## flnb.L (filamin-B isoform X4) in Xenopus laevis

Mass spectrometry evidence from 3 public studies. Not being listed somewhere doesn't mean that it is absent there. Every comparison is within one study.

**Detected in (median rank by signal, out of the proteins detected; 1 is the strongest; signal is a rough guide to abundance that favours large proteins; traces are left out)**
oocytes | rank 1400 of 5100 (1 study)

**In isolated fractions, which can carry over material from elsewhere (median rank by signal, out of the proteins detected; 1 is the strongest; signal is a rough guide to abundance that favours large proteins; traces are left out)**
egg extract, chromatin | rank 150 of 840 (2 studies, 110 to 190)

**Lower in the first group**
Rev1 depletion vs mock depletion, on UV-C treated sperm chromatin, in chromatin-bound proteins from sperm chromatin incubated in Xenopus laevis egg extract: 14x (n=4)

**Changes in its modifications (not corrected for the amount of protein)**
S2114 phosphorylation (A0A8J0U5J1): Gwl depletion vs control antibody, 4 h after germinal vesicle breakdown, in progesterone-matured Xenopus laevis oocytes injected with HA-TRIM21 mRNA: quantified only in control GVBD+4h (n=5)